## Protein content of cultured mouse astrocytes, control and PEA15-silenced (1 to 494 of 7416)

Mouse astrocytes were grown in culture, and whole-cell lysates were analysed by data-independent mass spectrometry. The material pools astrocytes with normal PEA15 and astrocytes in which PEA15 was silenced. PEA15 (phosphoprotein enriched in astrocytes 15) is a small cytoplasmic protein that affects proliferation and apoptosis, and it is reduced in white-matter lesions of multiple sclerosis.

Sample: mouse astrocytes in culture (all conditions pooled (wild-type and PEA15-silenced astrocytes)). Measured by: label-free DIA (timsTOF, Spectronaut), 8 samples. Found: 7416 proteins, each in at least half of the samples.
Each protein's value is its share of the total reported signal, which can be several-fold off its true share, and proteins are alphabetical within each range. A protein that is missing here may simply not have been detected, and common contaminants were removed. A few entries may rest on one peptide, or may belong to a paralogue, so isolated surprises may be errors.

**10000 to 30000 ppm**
Actin, cytoplasmic 1 (Actb); Tubulin alpha-1B chain (Tuba1b).

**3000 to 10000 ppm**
Actin, aortic smooth muscle (Acta2); Actin, cytoplasmic 2 (Actg1); Alpha-actinin-1 (Actn1); Cytosolic 10-formyltetrahydrofolate dehydrogenase (Aldh1l1); Aldehyde dehydrogenase, mitochondrial (Aldh2); Annexin A5 (Anxa5); ATP synthase F(1) complex subunit alpha, mitochondrial (Atp5f1a); ATP synthase F(1) complex catalytic subunit beta, mitochondrial (Atp5f1b); Cofilin-1 (Cfl1); Creatine kinase B-type (Ckb); Clathrin heavy chain 1 (Cltc); Calponin-3 (Cnn3); Cathepsin D (Ctsd).
Elongation factor 1-alpha 1 (Eef1a1); Alpha-enolase (Eno1); Filamin-A (Flna); Glial fibrillary acidic protein (Gfap); Histone H2A.J (H2aj); Histone H4 (H4c1); Heterogeneous nuclear ribonucleoprotein K (Hnrnpk); Endoplasmic reticulum chaperone BiP (Hspa5); Heat shock cognate 71 kDa protein (Hspa8); Galectin-1 (Lgals1); Malate dehydrogenase, mitochondrial (Mdh2); Protein disulfide-isomerase A3 (Pdia3); Phosphatidylethanolamine-binding protein 1 (Pebp1).
Phosphoglycerate kinase 1 (Pgk1); Pyruvate kinase PKM (Pkm); Peptidyl-prolyl cis-trans isomerase A (Ppia); Peroxiredoxin-5, mitochondrial (Prdx5); Peroxiredoxin-6 (Prdx6); Radixin (Rdx); Protein S100-A11 (S100a11); ADP/ATP translocase 1 (Slc25a4); ADP/ATP translocase 2 (Slc25a5); Transgelin-2 (Tagln2); Tubulin alpha-3 chain (Tuba3a); Tubulin beta-2A chain (Tubb2a); Tubulin beta-4B chain (Tubb4b).
Tubulin beta-5 chain (Tubb5); Vimentin (Vim).

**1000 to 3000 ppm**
Aconitate hydratase, mitochondrial (Aco2); Mitochondrial 10-formyltetrahydrofolate dehydrogenase (Aldh1l2); Methylmalonate-semialdehyde/malonate-semialdehyde dehydrogenase [acylating], mitochondrial (Aldh6a1); Fructose-bisphosphate aldolase A (Aldoa); Annexin A1 (Anxa1); Annexin A2 (Anxa2); Annexin A3 (Anxa3); Annexin A6 (Anxa6); Rho GDP-dissociation inhibitor 1 (Arhgdia); Sodium/potassium-transporting ATPase subunit alpha-1 (Atp1a1); Sodium/potassium-transporting ATPase subunit alpha-2 (Atp1a2); Sodium/potassium-transporting ATPase subunit beta-1 (Atp1b1); Sarcoplasmic/endoplasmic reticulum calcium ATPase 2 (Atp2a2); ATP synthase F(0) complex subunit g, mitochondrial (Atp5mg); V-type proton ATPase subunit B, brain isoform (Atp6v1b2); Basigin (Bsg); Calnexin (Canx); Adenylyl cyclase-associated protein 1 (Cap1); T-complex protein 1 subunit gamma (Cct3); T-complex protein 1 subunit zeta (Cct6a); Chloride intracellular channel protein 1 (Clic1); Citrate synthase, mitochondrial (Cs); Cathepsin B (Ctsb); Src substrate cortactin (Cttn); Acyl-CoA-binding protein (Dbi); D-dopachrome decarboxylase (Ddt); Dehydrogenase/reductase SDR family member 1 (Dhrs1); Dihydrolipoyl dehydrogenase, mitochondrial (Dld).
Dihydropyrimidinase-related protein 2 (Dpysl2); Dihydropyrimidinase-related protein 3 (Dpysl3); Elongation factor 1-gamma (Eef1g); Elongation factor 2 (Eef2); Gamma-enolase (Eno2); Epoxide hydrolase 1 (Ephx1); Electron transfer flavoprotein subunit alpha, mitochondrial (Etfa); Ezrin (Ezr); Fatty acid-binding protein, brain (Fabp7); F-box only protein 2 (Fbxo2); Filamin-B (Flnb); Filamin-C (Flnc); Glyceraldehyde-3-phosphate dehydrogenase (Gapdh); Rab GDP dissociation inhibitor beta (Gdi2); Glutamate dehydrogenase 1, mitochondrial (Glud1); Glycerol-3-phosphate dehydrogenase, mitochondrial (Gpd2); Glucose-6-phosphate isomerase (Gpi); Glutathione S-transferase Mu 1 (Gstm1); Histone H2B type 1-F/J/L (H2bc7/H2bc14/H2bc3/…); Hydroxyacyl-coenzyme A dehydrogenase, mitochondrial (Hadh); Trifunctional enzyme subunit beta, mitochondrial (Hadhb); Beta-hexosaminidase subunit alpha (Hexa); Beta-hexosaminidase subunit beta (Hexb); Heterogeneous nuclear ribonucleoprotein A/B (Hnrnpab); Heterogeneous nuclear ribonucleoproteins C1/C2 (Hnrnpc); Heterogeneous nuclear ribonucleoprotein D0 (Hnrnpd); Heterogeneous nuclear ribonucleoprotein D-like (Hnrnpdl); Heterogeneous nuclear ribonucleoprotein H (Hnrnph1).
Heterogeneous nuclear ribonucleoprotein M (Hnrnpm); Heat shock protein HSP 90-beta (Hsp90ab1); Heat shock 70 kDa protein 1B (Hspa1b); Stress-70 protein, mitochondrial (Hspa9); 10 kDa heat shock protein, mitochondrial (Hspe1); Isocitrate dehydrogenase [NADP], mitochondrial (Idh2); Plastin-2 (Lcp1); L-lactate dehydrogenase A chain (Ldha); L-lactate dehydrogenase B chain (Ldhb); Leucine-rich repeat-containing protein 59 (Lrrc59); Latexin (Lxn); Amine oxidase [flavin-containing] A (Maoa); Malate dehydrogenase, cytoplasmic (Mdh1); Myosin-10 (Myh10); Myosin light chain 6B (Myl6b); Nucleolin (Ncl); Cytochrome c oxidase subunit NDUFA4 (Ndufa4); Nucleoside diphosphate kinase B (Nme2); Ornithine aminotransferase, mitochondrial (Oat); Oligosaccharyltransferase complex subunit OSTC (Ostc); Protein disulfide-isomerase (P4hb); Poly(rC)-binding protein 1 (Pcbp1); Poly(rC)-binding protein 2 (Pcbp2); Pyruvate dehydrogenase E1 component subunit beta, mitochondrial (Pdhb); Protein disulfide-isomerase A4 (Pdia4); ATP-dependent 6-phosphofructokinase, platelet type (Pfkp); Profilin-1 (Pfn1); Phosphoglycerate mutase 1 (Pgam1).
Plectin (Plec); Serine/threonine-protein phosphatase 2A catalytic subunit alpha isoform (Ppp2ca); Peroxiredoxin-1 (Prdx1); Thioredoxin-dependent peroxide reductase, mitochondrial (Prdx3); Glycogen phosphorylase, brain form (Pygb); Ras-related protein Rab-7a (Rab7a); Large ribosomal subunit protein uL11 (Rpl12); Large ribosomal subunit protein uL10 (Rplp0); Large ribosomal subunit protein P1 (Rplp1); Dolichyl-diphosphooligosaccharide--protein glycosyltransferase subunit 1 (Rpn1); Small ribosomal subunit protein eS10 (Rps10); Small ribosomal subunit protein uS9 (Rps16); Small ribosomal subunit protein eS28 (Rps28); Small ribosomal subunit protein uS2 (Rpsa); RuvB-like 1 (Ruvbl1); Serpin H1 (Serpinh1); Sorbin and SH3 domain-containing protein 2 (Sorbs2); Spectrin beta chain, non-erythrocytic 1 (Sptbn1); Stathmin (Stmn1); Transketolase (Tkt); Triosephosphate isomerase (Tpi1); Tubulin polymerization-promoting protein family member 3 (Tppp3); Thioredoxin domain-containing protein 5 (Txndc5); Synaptic vesicle membrane protein VAT-1 homolog (Vat1); Transitional endoplasmic reticulum ATPase (Vcp); Non-selective voltage-gated ion channel VDAC1 (Vdac1); Non-selective voltage-gated ion channel VDAC2 (Vdac2); Non-selective voltage-gated ion channel VDAC3 (Vdac3).
WD repeat-containing protein 1 (Wdr1); 14-3-3 protein epsilon (Ywhae); 14-3-3 protein gamma (Ywhag); 14-3-3 protein zeta/delta (Ywhaz).

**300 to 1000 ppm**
Acetoacetyl-CoA synthetase (Aacs); 3-ketoacyl-CoA thiolase A, peroxisomal (Acaa1a); 3-ketoacyl-CoA thiolase, mitochondrial (Acaa2); Medium-chain specific acyl-CoA dehydrogenase, mitochondrial (Acadm); Acetyl-CoA acetyltransferase, mitochondrial (Acat1); ATP-citrate synthase (Acly); Cytoplasmic aconitate hydratase (Aco1); Peroxisomal acyl-coenzyme A oxidase 1 (Acox1); Beta-actin-like protein 2 (Actbl2); Alpha-actinin-4 (Actn4); Actin-related protein 3 (Actr3); Alcohol dehydrogenase class-3 (Adh5); Proteasomal ubiquitin receptor ADRM1 (Adrm1); Adenylosuccinate synthetase isozyme 2 (Adss2); Adenosylhomocysteinase (Ahcy); Adenylate kinase 2, mitochondrial (Ak2); GTP:AMP phosphotransferase AK3, mitochondrial (Ak3); Aldo-keto reductase family 1 member B1 (Akr1b1); Aldo-keto reductase family 1 member C13 (Akr1c13); Aflatoxin B1 aldehyde reductase member 2 (Akr7a2); Alpha-aminoadipic semialdehyde dehydrogenase (Aldh7a1); Fructose-bisphosphate aldolase C (Aldoc); Annexin A11 (Anxa11); Annexin A4 (Anxa4); AP-2 complex subunit alpha-1 (Ap2a1); AP-2 complex subunit beta (Ap2b1); Coatomer subunit delta (Arcn1).
ADP-ribosylation factor 1 (Arf1); ADP-ribosylation factor-like protein 3 (Arl3); Actin-related protein 2/3 complex subunit 2 (Arpc2); Actin-related protein 2/3 complex subunit 3 (Arpc3); Actin-related protein 2/3 complex subunit 4 (Arpc4); Splicing regulator ARVCF (Arvcf); Acid ceramidase (Asah1); Argininosuccinate lyase (Asl); Asparagine synthetase [glutamine-hydrolyzing] (Asns); Isoaspartyl peptidase/L-asparaginase (Asrgl1); Argininosuccinate synthase (Ass1); Bifunctional purine biosynthesis protein ATIC (Atic); ATP synthase F(1) complex subunit delta, mitochondrial (Atp5f1d); ATP synthase F(0) complex subunit e, mitochondrial (Atp5me); ATP synthase F(0) complex subunit f, mitochondrial (Atp5mf); ATP synthase peripheral stalk subunit d, mitochondrial (Atp5pd); ATP synthase peripheral stalk subunit OSCP, mitochondrial (Atp5po); V-type proton ATPase subunit G 1 (Atp6v1g1); Apoptosis regulator BAX (Bax); D-beta-hydroxybutyrate dehydrogenase, mitochondrial (Bdh1); Bleomycin hydrolase (Blmh); Calmodulin-1 (Calm1/Calm2/Calm3); Calreticulin (Calr); Calcium/calmodulin-dependent protein kinase type II subunit gamma (Camk2g); Cullin-associated NEDD8-dissociated protein 1 (Cand1); Macrophage-capping protein (Capg); Calpain-2 catalytic subunit (Capn2).
F-actin-capping protein subunit alpha-1 (Capza1); F-actin-capping protein subunit alpha-2 (Capza2); Catalase (Cat); T-complex protein 1 subunit beta (Cct2); T-complex protein 1 subunit delta (Cct4); T-complex protein 1 subunit epsilon (Cct5); T-complex protein 1 subunit theta (Cct8); Leukocyte surface antigen CD47 (Cd47); Cell division control protein 42 homolog (Cdc42); Cytoskeleton-associated protein 5 (Ckap5); Creatine kinase M-type (Ckm); Creatine kinase U-type, mitochondrial (Ckmt1); UMP-CMP kinase (Cmpk1); Cytosolic non-specific dipeptidase (Cndp2); Calponin-1 (Cnn1); Bifunctional coenzyme A synthase (Coasy); Coatomer subunit alpha (Copa); Cytochrome c oxidase subunit 5A, mitochondrial (Cox5a); Cytochrome c oxidase subunit 5B, mitochondrial (Cox5b); Cytochrome c oxidase subunit 6A1, mitochondrial (Cox6a1); Cytochrome c oxidase subunit 6B1 (Cox6b1); Cytochrome c oxidase subunit 6C (Cox6c); Copine-1 (Cpne1); Copine-3 (Cpne3); Carnitine O-palmitoyltransferase 1, liver isoform (Cpt1a); Catenin alpha-1 (Ctnna1); Catenin beta-1 (Ctnnb1).
NADH-cytochrome b5 reductase 3 (Cyb5r3); Cytochrome c1, heme protein, mitochondrial (Cyc1); Dynactin subunit 2 (Dctn2); N(G),N(G)-dimethylarginine dimethylaminohydrolase 1 (Ddah1); Putative hydrolase DDAH2 (Ddah2); Dolichyl-diphosphooligosaccharide--protein glycosyltransferase 48 kDa subunit (Ddost); Probable ATP-dependent RNA helicase DDX17 (Ddx17); Spliceosome RNA helicase Ddx39b (Ddx39b); ATP-dependent RNA helicase DDX3X (Ddx3x); Probable ATP-dependent RNA helicase DDX5 (Ddx5); Probable ATP-dependent RNA helicase DDX6 (Ddx6); Dihydrolipoyllysine-residue acetyltransferase component of pyruvate dehydrogenase complex, mitochondrial (Dlat); Aspartyl aminopeptidase (Dnpep); Cytoplasmic dynein 1 heavy chain 1 (Dync1h1); Dynein light chain 2, cytoplasmic (Dynll2); Dynein light chain roadblock-type 1 (Dynlrb1); Enoyl-CoA hydratase, mitochondrial (Echs1); Enoyl-CoA delta isomerase 1, mitochondrial (Eci1); Elongation factor 1-alpha 2 (Eef1a2); Elongation factor 1-beta (Eef1b); Elongation factor 1-delta (Eef1d); EF-hand domain-containing protein D1 (Efhd1); EF-hand domain-containing protein D2 (Efhd2); Eukaryotic translation initiation factor 3 subunit B (Eif3b); Eukaryotic initiation factor 4A-I (Eif4a1); Band 4.1-like protein 2 (Epb41l2); Endoplasmic reticulum-Golgi intermediate compartment protein 1 (Ergic1).
Enhancer of rudimentary homolog (Erh); Endoplasmic reticulum resident protein 29 (Erp29); S-formylglutathione hydrolase (Esd); Fatty acid synthase (Fasn); Fumarate hydratase, mitochondrial (Fh); Four and a half LIM domains protein 1 (Fhl1); Mitochondrial fission 1 protein (Fis1); Peptidyl-prolyl cis-trans isomerase FKBP10 (Fkbp10); Fascin (Fscn1); Glucose-6-phosphate 1-dehydrogenase X (G6pdx); Lysosomal alpha-glucosidase (Gaa); Lysosomal acid glucosylceramidase (Gba1); Golgi-associated plant pathogenesis-related protein 1 (Glipr2); Lactoylglutathione lyase (Glo1); Glyoxalase domain-containing protein 4 (Glod4); Guanine nucleotide-binding protein subunit alpha-13 (Gna13); Guanine nucleotide-binding protein G(i) subunit alpha-2 (Gnai2); Guanine nucleotide-binding protein G(I)/G(S)/G(T) subunit beta-1 (Gnb1); N-acetylglucosamine-6-sulfatase (Gns); Aspartate aminotransferase, mitochondrial (Got2); Neuronal membrane glycoprotein M6-b (Gpm6b); Glutathione peroxidase 1 (Gpx1); Gelsolin (Gsn); Glutathione S-transferase omega-1 (Gsto1); Glutathione S-transferase P 1 (Gstp1); General transcription factor 3C polypeptide 4 (Gtf3c4); Beta-glucuronidase (Gusb).
Histone H2A.Z (H2az1/H2az2); Histone H3.1 (H3c1/H3c2); Vigilin (Hdlbp); Signal peptide peptidase (Hm13); High mobility group protein B1 (Hmgb1); Heterogeneous nuclear ribonucleoprotein A1 (Hnrnpa1); Heterogeneous nuclear ribonucleoproteins A2/B1 (Hnrnpa2b1); Heterogeneous nuclear ribonucleoprotein A3 (Hnrnpa3); Heterogeneous nuclear ribonucleoprotein F (Hnrnpf); Heterogeneous nuclear ribonucleoprotein L (Hnrnpl); Heterogeneous nuclear ribonucleoprotein U (Hnrnpu); Heterochromatin protein 1-binding protein 3 (Hp1bp3); Very-long-chain 3-oxoacyl-CoA reductase (Hsd17b12); Heat shock protein HSP 90-alpha (Hsp90aa1); Endoplasmin (Hsp90b1); Heat shock 70 kDa protein 4 (Hspa4); Heat shock 70 kDa protein 4L (Hspa4l); 60 kDa heat shock protein, mitochondrial (Hspd1); Isocitrate dehydrogenase [NADP] cytoplasmic (Idh1); Isocitrate dehydrogenase [NAD] subunit alpha, mitochondrial (Idh3a); Interleukin enhancer-binding factor 2 (Ilf2); Scaffold protein ILK (Ilk); MICOS complex subunit Mic60 (Immt); Ras GTPase-activating-like protein IQGAP1 (Iqgap1); Kinesin-like protein KIFC1 (Kifc1); Importin subunit beta-1 (Kpnb1); Lysosome-associated membrane glycoprotein 2 (Lamp2).
Ragulator complex protein LAMTOR1 (Lamtor1); Galectin-3 (Lgals3); Lon protease homolog, mitochondrial (Lonp1); Prolow-density lipoprotein receptor-related protein 1 (Lrp1); Alpha-2-macroglobulin receptor-associated protein (Lrpap1); Leucine-rich PPR motif-containing protein, mitochondrial (Lrpprc); Complex III assembly factor LYRM7 (Lyrm7); Microtubule-actin cross-linking factor 1, isoforms 1/2/3/4 (Macf1); Epididymis-specific alpha-mannosidase (Man2b2); Microtubule-associated protein 4 (Map4); Mitogen-activated protein kinase 1 (Mapk1); Microtubule-associated protein RP/EB family member 1 (Mapre1); Mediator of RNA polymerase II transcription subunit 1 (Med1); Macrophage migration inhibitory factor (Mif); Mitochondrial pyruvate carrier 2 (Mpc2); 3-mercaptopyruvate sulfurtransferase (Mpst); Moesin (Msn); C-1-tetrahydrofolate synthase, cytoplasmic (Mthfd1); Myosin-11 (Myh11); Myosin-9 (Myh9); Myosin light polypeptide 6 (Myl6); Myoferlin (Myof); Nascent polypeptide-associated complex subunit alpha, muscle-specific form (Naca); N-acetylneuraminate-9-phosphate synthase (Nans); Nucleosome assembly protein 1-like 1 (Nap1l1); Nucleosome assembly protein 1-like 4 (Nap1l4); NAD(P)H-hydrate epimerase (Naxe).
Neutral cholesterol ester hydrolase 1 (Nceh1); NADH dehydrogenase [ubiquinone] 1 alpha subcomplex subunit 13 (Ndufa13); NADH dehydrogenase [ubiquinone] 1 beta subcomplex subunit 9 (Ndufb9); NADH-ubiquinone oxidoreductase 75 kDa subunit, mitochondrial (Ndufs1); Non-POU domain-containing octamer-binding protein (Nono); NPC intracellular cholesterol transporter 1 (Npc1); Puromycin-sensitive aminopeptidase (Npepps); Sterol-4-alpha-carboxylate 3-dehydrogenase, decarboxylating (Nsdhl); 5'(3')-deoxyribonucleotidase, cytosolic type (Nt5c); BDNF/NT-3 growth factors receptor (Ntrk2); 2-oxoglutarate dehydrogenase complex component E1 (Ogdh); Ubiquitin thioesterase OTUB1 (Otub1); Polyadenylate-binding protein 1 (Pabpc1); Platelet-activating factor acetylhydrolase IB subunit beta (Pafah1b1); Platelet-activating factor acetylhydrolase IB subunit alpha2 (Pafah1b2); Bifunctional phosphoribosylaminoimidazole carboxylase/phosphoribosylaminoimidazole succinocarboxamide synthetase (Paics); Pyruvate carboxylase, mitochondrial (Pc); Propionyl-CoA carboxylase beta chain, mitochondrial (Pccb); Phosphoenolpyruvate carboxykinase [GTP], mitochondrial (Pck2); Pyruvate dehydrogenase E1 component subunit alpha, somatic form, mitochondrial (Pdha1); Protein disulfide-isomerase A6 (Pdia6); PDZ and LIM domain protein 5 (Pdlim5); Astrocytic phosphoprotein PEA-15 (Pea15); ATP-dependent 6-phosphofructokinase, muscle type (Pfkm); 6-phosphogluconate dehydrogenase, decarboxylating (Pgd); Prohibitin 1 (Phb1); Prohibitin-2 (Phb2).
D-3-phosphoglycerate dehydrogenase (Phgdh); Platelet-activating factor acetylhydrolase (Pla2g7); Purine nucleoside phosphorylase (Pnp); Peptidyl-prolyl cis-trans isomerase B (Ppib); Serine/threonine-protein phosphatase PP1-gamma catalytic subunit (Ppp1cc); Serine/threonine-protein phosphatase 2A 65 kDa regulatory subunit A alpha isoform (Ppp2r1a); Palmitoyl-protein thioesterase 1 (Ppt1); Peroxiredoxin-2 (Prdx2); Prolyl endopeptidase (Prep); Ribose-phosphate pyrophosphokinase 2 (Prps2); Peroxiredoxin-like 2A (Prxl2a); Proteasome subunit alpha type-5 (Psma5); Proteasome subunit alpha type-6 (Psma6); Proteasome subunit beta type-3 (Psmb3); 26S proteasome regulatory subunit 6A (Psmc3); 26S proteasome non-ATPase regulatory subunit 11 (Psmd11); 26S proteasome non-ATPase regulatory subunit 3 (Psmd3); Proteasome activator complex subunit 1 (Psme1); Poly(U)-binding-splicing factor PUF60 (Puf60); Ester hydrolase C11orf54 homolog (Q91V76); KH domain-containing RNA-binding protein QKI (Qki); Ras-related protein Rab-10 (Rab10); Ras-related protein Rab-11B (Rab11b); Ras-related protein Rab-14 (Rab14); Ras-related protein Rab-1A (Rab1a); Ras-related protein Rab-1B (Rab1b); Ras-related protein Rab-2A (Rab2a).
Ras-related protein Rab-31 (Rab31); Ras-related protein Rab-5C (Rab5c); Ras-related C3 botulinum toxin substrate 1 (Rac1); Small ribosomal subunit protein RACK1 (Rack1); GTP-binding nuclear protein Ran (Ran); Arginine--tRNA ligase, cytoplasmic (Rars1); RNA-binding motif protein, X chromosome (Rbmx); Transforming protein RhoA (Rhoa); Ribonuclease inhibitor (Rnh1); Large ribosomal subunit protein uL5 (Rpl11); Large ribosomal subunit protein eL18 (Rpl18); Large ribosomal subunit protein uL14 (Rpl23); Large ribosomal subunit protein eL30 (Rpl30); Large ribosomal subunit protein eL31 (Rpl31); Large ribosomal subunit protein uL4 (Rpl4); Large ribosomal subunit protein P2 (Rplp2); Small ribosomal subunit protein eS17 (Rps17); Small ribosomal subunit protein uS13 (Rps18); Small ribosomal subunit protein eS19 (Rps19); Small ribosomal subunit protein uS5 (Rps2); Small ribosomal subunit protein uS10 (Rps20); Ubiquitin-ribosomal protein eS31 fusion protein (Rps27a); Small ribosomal subunit protein uS14 (Rps29); Small ribosomal subunit protein uS3 (Rps3); Small ribosomal subunit protein eS1 (Rps3a); Small ribosomal subunit protein eS4 (Rps4x); Small ribosomal subunit protein uS7 (Rps5).
Small ribosomal subunit protein uS4 (Rps9); Ribosome-binding protein 1 (Rrbp1); Reticulon-1 (Rtn1); Reticulon-4 (Rtn4); Ryanodine receptor 2 (Ryr2); Protein S100-A6 (S100a6); Serine--tRNA ligase, cytoplasmic (Sars1); Succinate dehydrogenase [ubiquinone] iron-sulfur subunit, mitochondrial (Sdhb); Septin-2 (Septin2); Septin-7 (Septin7); Splicing factor, proline- and glutamine-rich (Sfpq); Sideroflexin-3 (Sfxn3); S-phase kinase-associated protein 1 (Skp1); Excitatory amino acid transporter 1 (Slc1a3); Solute carrier family 25 member 3 (Slc25a3); Amino acid transporter heavy chain SLC3A2 (Slc3a2); U1 small nuclear ribonucleoprotein 70 kDa (Snrnp70); SPARC (Sparc); Spectrin alpha chain, non-erythrocytic 1 (Sptan1); Serine/arginine-rich splicing factor 1 (Srsf1); Serine/arginine-rich splicing factor 3 (Srsf3); Translocon-associated protein subunit gamma (Ssr3); Translocon-associated protein subunit delta (Ssr4); Hsc70-interacting protein (St13); Signal transducer and activator of transcription 1 (Stat1); Stress-induced-phosphoprotein 1 (Stip1); Succinate--CoA ligase [ADP/GDP-forming] subunit alpha, mitochondrial (Suclg1).
Succinate--CoA ligase [GDP-forming] subunit beta, mitochondrial (Suclg2); Small ubiquitin-related modifier 3 (Sumo3); Heterogeneous nuclear ribonucleoprotein Q (Syncrip); Transgelin (Tagln); Transgelin-3 (Tagln3); Transaldolase (Taldo1); TAR DNA-binding protein 43 (Tardbp); Thyroid hormone-inducible hepatic protein (Thrsp); Thy-1 membrane glycoprotein (Thy1); Mitochondrial import inner membrane translocase subunit Tim13 (Timm13); Talin-1 (Tln1); Transmembrane 9 superfamily member 3 (Tm9sf3); Lamina-associated polypeptide 2, isoforms alpha/zeta (Tmpo); Thymosin beta-4 (Tmsb4x); Mitochondrial import receptor subunit TOM22 homolog (Tomm22); Tropomyosin alpha-1 chain (Tpm1); Tropomyosin beta chain (Tpm2); Tropomyosin alpha-3 chain (Tpm3); Tropomyosin alpha-4 chain (Tpm4); Tripeptidyl-peptidase 1 (Tpp1); Translationally-controlled tumor protein (Tpt1); Heat shock protein 75 kDa, mitochondrial (Trap1); Tubulin beta-6 chain (Tubb6); Elongation factor Tu, mitochondrial (Tufm); Thioredoxin (Txn); UDP-N-acetylhexosamine pyrophosphorylase-like protein 1 (Uap1l1); Ubiquitin-like modifier-activating enzyme 1 (Uba1).
Ubiquitin carboxyl-terminal hydrolase isozyme L1 (Uchl1); Ubiquitin-fold modifier 1 (Ufm1); Cytochrome b-c1 complex subunit 2, mitochondrial (Uqcrc2); Ubiquitin carboxyl-terminal hydrolase 5 (Usp5); Valine--tRNA ligase (Vars1); Vinculin (Vcl); Vacuolar protein sorting-associated protein VTA1 homolog (Vta1); von Willebrand factor A domain-containing protein 5A (Vwa5a); Xaa-Pro aminopeptidase 1 (Xpnpep1); 14-3-3 protein eta (Ywhah); 14-3-3 protein theta (Ywhaq).

The astrocyte markers GFAP, ALDH1L1, vimentin and brain-type creatine kinase rank near the top, next to cytoskeletal actins and tubulins, glycolytic enzymes and mitochondrial ATP synthase. Smooth muscle actin (Acta2) is also abundant, which is common in astrocytes grown in culture and need not indicate smooth muscle cells. Because the two conditions are pooled, these levels describe cultured astrocytes in general and not the effect of losing PEA15.